## Autophagy-related 18a, isoform E (Atg18a), Drosophila melanogaster

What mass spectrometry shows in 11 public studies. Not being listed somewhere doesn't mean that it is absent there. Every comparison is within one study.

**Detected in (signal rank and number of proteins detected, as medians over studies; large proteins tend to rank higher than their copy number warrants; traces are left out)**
* testis: no. 2000 of 5700 (1 study)
* prepupa: no. 2500 of 6900 (1 study)
* head: no. 2200 of 5300 (3 studies, 1900 to 2300)
* midgut: no. 1500 of 2400 (1 study)
* S2R+ cells: no. 2100 of 4200 (1 study)
* larva: no. 2500 of 5100 (2 studies, 2000 to 3000)

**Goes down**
* POLγ exonuclease-deficient mtDNA mutator vs tamas wild-type control, in fat body of third instar Drosophila melanogaster larvae: 1.5× (n=4)

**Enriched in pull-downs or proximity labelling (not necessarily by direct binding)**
* ER BirA*G3-ER vs cytosolic V5-TurboID labeling, in NeutrAvidin pull-downs of biotinylated proteins from fat body of Drosophila melanogaster larvae 6 h after wing imaginal disc ablation: 2.8× (n=3)
* Golgi Mgat2-TurboID vs lacZ without TurboID, in NeutrAvidin pull-downs of biotinylated proteins from fat body of non-ablated Drosophila melanogaster larvae, sampled at the 0 h time point: quantified only in Golgi Mgat2-TurboID (n=3)
* cytosolic V5-TurboID vs lacZ without TurboID, in NeutrAvidin pull-downs of biotinylated proteins from fat body of non-ablated Drosophila melanogaster larvae, sampled at the 0 h time point: quantified only in cytosolic V5-TurboID (n=3)
* Golgi Mgat2-TurboID vs lacZ without TurboID, in NeutrAvidin pull-downs of biotinylated proteins from fat body of non-ablated Drosophila melanogaster larvae, sampled at the 6 h time point: quantified only in Golgi Mgat2-TurboID (n=3)
* anti-BRP immunoprecipitation vs IgG control, in immunoprecipitates from synaptosome preparations of adult Drosophila melanogaster heads: 19× (n=4)
* Cmb:GFP with GFP nanobody-TurboID vs flies without Cmb:GFP, in streptavidin pull-downs from testes lysates of Drosophila expressing GFP nanobody-TurboID: 3.1× (n=3)